**Cdc40 – Pre-mRNA-processing factor 17 in Mus musculus**

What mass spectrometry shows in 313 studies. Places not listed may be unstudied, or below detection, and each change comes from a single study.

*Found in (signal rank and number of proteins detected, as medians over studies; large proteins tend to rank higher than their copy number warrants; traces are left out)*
• NSC-34 cells  no. 890 of 6300 (1 study)
• B16 cells  no. 960 of 5600 (1 study)
• lymph node T cells  no. 1100 of 7000 (1 study)
• T-cell blasts  no. 860 of 4100 (1 study)
• activated CD4+ T cells  no. 950 of 4600 (2 studies, 760 to 1100)
• LLC cells  no. 1100 of 5500 (1 study)
• activated splenocytes  no. 1000 of 5000 (1 study)
• spleen B cells  no. 1200 of 5900 (2 studies, 1100 to 1200)
• B cells  no. 1300 of 6000 (3 studies, 1100 to 1600)
• ML-1 cells  no. 1400 of 7000 (1 study)
• MH22a cells  no. 1400 of 6300 (1 study)
• retinal progenitor cells  no. 1200 of 4700 (1 study)
• spermatogonia  no. 1400 of 5900 (2 studies, 920 to 1900)
• E0771 cells  no. 1400 of 6000 (1 study)
• embryo head  no. 1600 of 7400 (1 study)
• naive CD4+ T cells  no. 1200 of 3800 (3 studies, 830 to 2000)
• CD4+ T cells  no. 1600 of 6600 (8 studies, middle half 1200 to 2100)
• orthotopic ovarian tumor  no. 590 of 930 (1 study)
• N9 microglia  no. 1600 of 6300 (1 study)
• blood progenitor cells  no. 1800 of 8300 (1 study)
• pluripotent stem cells  no. 1700 of 7000 (1 study)
• neocortex  no. 1400 of 5100 (1 study)
• Th2 cells  no. 1800 of 7200 (2 studies, 1300 to 2200)
• MIN6 cells  no. 1900 of 8300 (1 study)
• preMegE bone marrow progenitors  no. 1400 of 4200 (1 study)
• brain endothelial cells  no. 1600 of 5500 (1 study)
• activated B cells  no. 2000 of 7800 (2 studies, 1900 to 2000)
• leukemia stem cells  no. 1800 of 6100 (2 studies, 1600 to 1900)
• thymus  no. 2000 of 7900 (2 studies, 1900 to 2100)
• spermatocytes  no. 1900 of 7000 (1 study)
• intestinal crypts  no. 1500 of 4100 (1 study)
• bone marrow pro/pre-B cells  no. 1500 of 4200 (1 study)
• Neuro-2a cells  no. 2000 of 7200 (2 studies, 1600 to 2300)
• B16-F10 cells  no. 2000 of 7400 (1 study)
• lung adenocarcinoma cells  no. 1800 of 5500 (1 study)
• CD8+ T cells  no. 2000 of 6700 (12 studies, middle half 1500 to 2300)
• naive CD8+ T cells  no. 1700 of 4700 (2 studies, 1500 to 2000)
• spleen T cells  no. 1500 of 3300 (1 study)
• anterior presomitic mesoderm  no. 2200 of 7500 (1 study)
• somites  no. 2200 of 7500 (1 study)
• posterior presomitic mesoderm  no. 2200 of 7400 (1 study)
• preCFU-E bone marrow progenitors  no. 1700 of 4400 (1 study)
• AML cells  no. 2000 of 5600 (1 study)
• marginal zone B cells  no. 1900 of 4900 (1 study)
• splenic marginal zone B cells  no. 1900 of 4900 (1 study)
• forebrain excitatory neurons  no. 1800 of 4700 (1 study)
• colon  no. 2500 of 8800 (3 studies, 2000 to 5200)
• round spermatids  no. 2200 of 7000 (1 study)
• mIMCD-3 cells  no. 1900 of 5100 (2 studies, 1700 to 2100)
• inhibitory forebrain neurons  no. 1600 of 3800 (1 study)
• podocytes  no. 2300 of 7400 (1 study)
• Pfa1 cells  no. 1700 of 4100 (1 study)
• cytotoxic T cells  no. 2300 of 6600 (5 studies, 1400 to 2700)
• lineage-negative bone marrow cells  no. 1800 of 4000 (1 study)
• colon epithelium (Mus musculus with Citrobacter rodentium)  no. 2200 of 6300 (1 study)
• glomeruli  no. 2800 of 9700 (1 study)
• bone marrow monocytes  no. 1900 of 4100 (1 study)
• GT1-7 cells  no. 1900 of 4200 (1 study)
• primary myoblasts  no. 2100 of 5000 (2 studies, 2000 to 2100)
• pre-B cells  no. 1600 of 3000 (2 studies, 1500 to 1700)
• forebrain  no. 2600 of 7600 (1 study)
• IMG microglial cells  no. 2700 of 7700 (2 studies, 1600 to 3700)
• MutuDC cells  no. 2400 of 6400 (1 study)
• natural killer cells  no. 2100 of 4600 (2 studies, 1800 to 2300)
• T cells  no. 2400 of 6100 (3 studies, 1600 to 2600)
• immortalized bone marrow-derived macrophages  no. 2400 of 5700 (2 studies, 2200 to 2600)
• Hoxb8-FL cells  no. 1600 of 2600 (1 study)
• cortical astrocytes  no. 2600 of 6500 (1 study)
• blood basophils  no. 1900 of 3700 (1 study)
• embryo  no. 2400 of 5700 (1 study)
• embryonic stem cells  no. 2300 of 5100 (22 studies, middle half 1800 to 2700)
• head  no. 2500 of 5800 (1 study)
• colon epithelial cells  no. 2700 of 6800 (3 studies, 1700 to 2900)
• fibroblasts  no. 2600 of 6400 (2 studies, 2000 to 3200)
• blood myeloid cells  no. 2600 of 6000 (1 study)
• embryonic fibroblasts  no. 2600 of 6400 (20 studies, middle half 2000 to 2900)
• lung neutrophils  no. 2100 of 4000 (2 studies, 1800 to 2400)
• hematopoietic progenitor cells  no. 2700 of 6600 (1 study)
• microglia  no. 2800 of 7200 (4 studies, 2700 to 3700)
• cortical neurons  no. 2500 of 5500 (3 studies, 1500 to 3900)
• calvaria  no. 2300 of 4600 (1 study)
• hepatoma cells  no. 3200 of 8600 (1 study)
• spleen  no. 2900 of 7000 (10 studies, middle half 2400 to 3400)
• muscle stem cells  no. 2600 of 5900 (2 studies, 2400 to 2800)
• intestinal epithelial cells  no. 2900 of 7300 (1 study)
• bone marrow  no. 2700 of 6200 (3 studies, 1700 to 3000)
• spinal cord macrophages  no. 3200 of 8400 (1 study)
• J774A.1 cells  no. 2700 of 5900 (1 study)
• splenic red pulp macrophages  no. 2800 of 6400 (1 study)
• bone marrow neutrophils  no. 2200 of 4000 (3 studies, 1900 to 2300)
• Hoxb8 progenitor cells  no. 2400 of 4800 (1 study)
• NIH-3T3 cells  no. 2700 of 5700 (5 studies, 1900 to 3100)
• BMA3.1A7 cells  no. 2600 of 5500 (1 study)
• cancer-associated fibroblasts  no. 2600 of 5500 (1 study)
• LM3 cells  no. 2700 of 5800 (1 study)
• neuroblastoma tumor  no. 3300 of 8200 (2 studies, 3200 to 3400)
• preosteoclasts  no. 2700 of 5600 (1 study)
• tenocytes  no. 2900 of 6200 (1 study)
• dentate gyrus granule cell layer  no. 2200 of 3700 (1 study)
• cortical neurons (Mus musculus with West Nile virus)  no. 2600 of 4800 (1 study)
• ovary  no. 3100 of 6900 (2 studies, 2600 to 3500)
• CGR8 cells  no. 2900 of 6000 (1 study)
• kidney medullary cells  no. 2400 of 4200 (1 study)
• MEF cells  no. 2700 of 5100 (1 study)
• bone marrow inflammatory monocytes  no. 3100 of 6700 (1 study)
• gastruloids  no. 2700 of 5000 (1 study)
• γδT17 cells  no. 3000 of 6100 (1 study)
• skin fibroblasts  no. 2800 of 5400 (1 study)
• neural stem cells  no. 3100 of 6500 (2 studies, 2700 to 3600)
• neural retina  no. 3100 of 6200 (2 studies, 2900 to 3300)
• mini-oocytes  no. 3000 of 6000 (1 study)
• colon (Mus musculus with Citrobacter rodentium)  no. 2700 of 4700 (1 study)
• pancreatic cancer cells  no. 3300 of 7100 (1 study)
• pancreatic islets  no. 3600 of 8400 (3 studies, 2600 to 3600)
• spinal cord stem cell cultures  no. 2800 of 4900 (1 study)
• C2C12 cells  no. 3100 of 6100 (2 studies, 2600 to 3600)
• testis  no. 3500 of 7800 (4 studies, 2900 to 4900)
• iKras PDAC cells  no. 2900 of 5100 (1 study)
• Ba/F3 cells  no. 2900 of 5300 (2 studies, 2800 to 3100)
• intestinal organoids  no. 2900 of 5300 (2 studies, 2900 to 3000)
• small intestine  no. 3400 of 6900 (1 study)
• blastocyst  no. 2700 of 4400 (3 studies, 2100 to 3000)
• small cell lung cancer cells  no. 3100 of 5700 (1 study)
• cerebellum  no. 3300 of 6300 (4 studies, 2400 to 4300)
• forearm bone  no. 3300 of 6400 (1 study)
• liver sinusoidal endothelial cells  no. 3400 of 6500 (1 study)
• pelvis  no. 3300 of 6100 (1 study)
• cardiac outflow tract  no. 3300 of 6200 (1 study)
• bone marrow-derived macrophages  no. 3400 of 6500 (3 studies, 2200 to 3700)
• peritoneal macrophages  no. 3500 of 6800 (1 study)
• BV-2 cells  no. 3300 of 6200 (3 studies, 2600 to 4100)
• RAW264.7 cells  no. 3200 of 5300 (3 studies, 2800 to 3200)
• mast cells  no. 3500 of 6600 (1 study)
• bEnd.3 cells  no. 3300 of 5600 (1 study)
• peritoneal exudate cells  no. 3000 of 4700 (1 study)
• lung fibroblasts  no. 3700 of 7100 (1 study)
• peritoneal mast cells  no. 3000 of 4700 (1 study)
• femur  no. 3500 of 6200 (1 study)
• pancreatic cancer organoids  no. 3200 of 5100 (1 study)
• hippocampus  no. 3700 of 6900 (6 studies, 2800 to 5200)
• cerebral cortex  no. 3800 of 7200 (3 studies, 3500 to 4300)
• pancreatic epithelial cells  no. 3300 of 5400 (1 study)
• liver  no. 3600 of 6400 (26 studies, middle half 3200 to 4200)
• spinal cord neural stem cells  no. 3300 of 5400 (1 study)
• MII oocytes  no. 3300 of 5200 (2 studies, 3000 to 3600)
• hepatocytes  no. 3900 of 7100 (2 studies, 3000 to 4700)
• small intestine epithelium  no. 3200 of 4900 (1 study)
• glomerulus  no. 3700 of 6200 (2 studies, 3500 to 3800)
• heart  no. 3600 of 5800 (2 studies, 3000 to 4200)
• astrocytes  no. 3700 of 6200 (1 study)
• kidney glomerulus  no. 4400 of 8800 (1 study)
• macrophages  no. 3500 of 5500 (2 studies, 3300 to 3700)
• cortical GFP-negative cells  no. 3200 of 4700 (1 study)
• lung  no. 4000 of 7000 (9 studies, middle half 2800 to 4900)
• kidney  no. 4100 of 7400 (7 studies, 3600 to 5200)
• striatum  no. 4300 of 7700 (2 studies, 4100 to 4400)
• retina  no. 3800 of 5900 (4 studies, 3300 to 5200)
• large intestine  no. 4200 of 7300 (1 study)
• Hepa 1-6 cells  no. 4400 of 7800 (1 study)
• brain  no. 4400 of 7800 (7 studies, 3400 to 5300)
• thoracic aorta  no. 4700 of 7900 (1 study)
• stomach  no. 4800 of 8000 (2 studies, 4400 to 5100)
• intestine  no. 5200 of 8000 (1 study)
• hippocampal neurons  no. 5200 of 8000 (1 study)

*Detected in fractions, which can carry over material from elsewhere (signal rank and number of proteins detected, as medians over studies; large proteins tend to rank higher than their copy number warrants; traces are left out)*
• T-cell blasts, T-cell immunological synaptosomes  no. 270 of 3300 (1 study)
• liver, pericentric heterochromatin  no. 280 of 2100 (1 study)
• T-cell blasts, exosomes  no. 430 of 3500 (1 study)
• pluripotent stem cells, chromatin  no. 720 of 5600 (1 study)
• liver, nucleus  no. 510 of 2800 (1 study)
• embryonic stem cells, chromatin  no. 750 of 3900 (4 studies, 550 to 1300)
• forebrain excitatory neurons, nucleus  no. 600 of 2100 (1 study)
• brain, nucleus  no. 720 of 3100 (1 study)
• brain, pericentric heterochromatin  no. 790 of 2800 (1 study)
• embryonic stem cells, nucleus  no. 1300 of 6700 (1 study)
• embryonic stem cells, nuclear extract  no. 1100 of 3800 (1 study)
• C2C12 cells, nucleus  no. 1500 of 5800 (1 study)

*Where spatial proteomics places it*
• nucleus, non-chromatin  E14TG2a cells
• nucleus  liver

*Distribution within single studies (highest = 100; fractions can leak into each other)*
• liver pericentric heterochromatin 100, liver nucleus 43, brain nucleus 30, brain pericentric heterochromatin 11
• microglia 100, BV-2 cells 40, cultured microglia 9
• fractions of neural stem cells: nucleus 100, cytosol 26, whole 21

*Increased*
• whole aorta of Srf-floxed mice treated with tamoxifen; smooth muscle Srf knockout vs Cre-negative control: 1.7-fold (n=6)
• blastocysts from C57BL/6J female x PWK/PhJ male mice, cultured in vitro from 8-cell embryos vs full-grown oocytes of C57BL/6J female mice; blastocyst vs full-grown oocyte: quantified only in Blastocyst (n=2)
• decellularized extracellular matrix of colon from mice; DSS colitis day 80 vs healthy: 1.9-fold (n=5)
• EpCAM+ colonic epithelial cells sorted from distal colon of C57BL/6 mice; wild-type C. rodentium-attached cells (6 dpi) vs uninfected: 1.7-fold (n=3)
• EpCAM+ colonic epithelial cells sorted from distal colon of C57BL/6 mice; CRM12 C. rodentium-attached cells (6 dpi) vs uninfected: 1.8-fold (n=3)
• immortalized bone-marrow-derived macrophages from mice; transfected Kdo2-lipid A (1 ng/mL, 24 h) vs untreated: 3.9-fold (n=3)
• immortalized mouse macrophages with CRISPR MARCKS knockout; LPS (24 h) vs untreated, in MARCKS knockout cells: 2.1-fold (n=3)
• intestinal epithelial cells isolated from the colon of mice; wild-type Citrobacter rodentium infection vs uninfected: 1.3-fold (n=2)
• retina of mice; Ddx41 KI/KI knock-in vs wild type: 1.5-fold (n=3)
• testes of adult mice; Mov10l1 conditional knockout vs littermate control: 2.8-fold (n=5)

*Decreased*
• B cells purified from lymph nodes of adult C57BL/6 mice; anti-IgM + IL-4 (40 h) vs naive: 1.5-fold (n=3)
• cytoplasmic fraction of bone marrow cells from INR leukemic mice co-cultured with bone marrow endothelial cells; Compound 27 Elovl1 inhibitor (5 days) vs vehicle: 2.2-fold (n=3)
• membrane fraction of bone marrow cells from INR leukemic mice co-cultured with bone marrow endothelial cells; Compound 27 Elovl1 inhibitor (7 days) vs vehicle: 1.6-fold (n=3)
• brain of C57BL/6J mice; 4 weeks vs 1 week of age: 1.7-fold (n=9)
• mouse EPP2 pancreatic cancer cells with doxycycline-induced Cas9; Ctu1 knockout vs control, both with 50 nM rapamycin: 1.9-fold (n=5)
• mouse EPP2 pancreatic cancer cells with doxycycline-induced Cas9; Elp3 knockout vs control, both with 50 nM rapamycin: 1.9-fold (n=5)
• mouse EPP2 pancreatic cancer cells with doxycycline-induced Cas9; 50 nM rapamycin (40 h) vs DMSO in Ctu1 knockout cells: 1.9-fold (n=5)
• mouse EPP2 pancreatic cancer cells with doxycycline-induced Cas9; 50 nM rapamycin (40 h) vs DMSO in Elp3 knockout cells: 1.6-fold (n=5)
• neutrophils differentiated from mouse Hoxb8 cells for 4 days vs mouse Hoxb8 cell-derived progenitors, before differentiation; day 4 neutrophils vs day 0 progenitors, control cells: 2.2-fold (n=3)
• inguinal white adipose tissue of adult male C57BL/6J mice; high-fat diet-induced obesity vs chow-fed control: 2.8-fold (n=5)
• mini-gut organoids grown from mouse Lgr5+ intestinal stem cells in Matrigel; differentiated enterocyte-like state (Wnt inhibition with IWP-2) vs crypt-like state (Wnt stimulation with CHIR99021): 1.7-fold (n=3)
• mini-gut organoids grown in Matrigel from mouse Lgr5+ intestinal stem cells; differentiated (Wnt inhibition, IWP-2) vs crypt-like (Wnt stimulation, CHIR99021): 1.7-fold (n=3)
• kidney of C57BL/6J mice; 4 weeks vs 1 week of age: 1.8-fold (n=10)
• liver of C57BL/6J mice; 4 weeks vs 1 week of age: 1.5-fold (n=10)
• cultured primary mouse mast cells; IgE and IL-4 vs untreated: 1.5-fold (n=4)
• pancreatic islets of female mice; beta-cell Vps41 knockout vs floxed control: 1.6-fold (n=3)
• primary myoblasts isolated from mouse gastrocnemius muscle and expanded in culture; ERK inhibitor (24 h) vs DMSO: 1.8-fold (n=3)

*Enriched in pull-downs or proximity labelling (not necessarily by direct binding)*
• streptavidin pull-downs from mouse gastruloids expressing a p300 proximity-labelling fusion; biotin-labelled p300 proximity pull-down vs no-biotin control: 2-fold (n=3)
• co-immunoprecipitations from mouse N2A cells expressing HA-tagged human SFPQ variants or empty vector; wild-type SFPQ pull-down vs empty vector: 2.6-fold (n=4)
• co-immunoprecipitations from mouse N2A cells expressing HA-tagged human SFPQ variants or empty vector; altSFPQ pull-down vs empty vector: 2.4-fold (n=4)
• streptavidin pull-downs of biotinylated proteins from S-phase synchronized mouse NIH3T3 cells; MCM2-TurboID pull-down vs control: 12-fold (n=2)
• streptavidin pull-downs of biotinylated proteins from S-phase synchronized mouse NIH3T3 cells; POLE3-TurboID pull-down vs control: 15-fold (n=2)
• nucleic acid affinity pull-downs from lysates of mouse RAW 264.7 macrophages; poly(A:U) vs poly(U): 2.9-fold (n=4)
• anti-KLF5 and control IgG immunoprecipitations from mouse trophoblast stem cells; KLF5 antibody pull-down vs IgG control: quantified only in TSC KLF5 (n=3)

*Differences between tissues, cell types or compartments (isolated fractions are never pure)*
• Mus musculus; isolated brain endothelial cells vs full brain tissue: quantified only in Brain endothelial cells (n=4)
• Mus musculus; cerebellum vs frontal cortex: 1.5-fold higher (n=8)
• Mus musculus nuclear extract; kidney vs liver, ZT4: 2.2-fold lower (n=3)
• Mus musculus; Lgr5-high cells vs Lgr5-low cells: 2.3-fold higher (n=12)
• Mus musculus; liver vs brain: 1.3-fold higher (n=2)
• Mus musculus nuclear extract; lung vs liver, ZT7: 1.7-fold lower (n=3)
• mouse neural stem cells; nucleus vs whole cell input: 4.8-fold higher (n=4)
• mouse neural stem cells; nucleus vs cytosol: 3.8-fold higher (n=4)
• Mus musculus; preCFU-E vs preMegE, both wild type: 1.5-fold lower (n=3)
• Mus musculus T-cell blasts; TIS vs parental cell lysate: 6.8-fold higher (n=3)
• Mus musculus T-cell blasts; exosomes vs parental cell lysate: 3.7-fold higher (n=3)